**Callithrix jacchus RCC2 (Uncharacterized protein)**

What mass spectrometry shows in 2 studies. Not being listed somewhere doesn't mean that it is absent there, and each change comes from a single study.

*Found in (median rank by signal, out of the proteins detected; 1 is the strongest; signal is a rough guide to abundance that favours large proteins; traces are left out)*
  testis	#1300 of 2500 (1 study)
  testicular peritubular cells	#1300 of 2200 (1 study)

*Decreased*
  bleomycin (25 µg/ml, 24 h, analysed after 10 days) vs DMSO vehicle, in immortalized marmoset testicular peritubular cells (iMKTPC) in culture: 1.9× (n=4)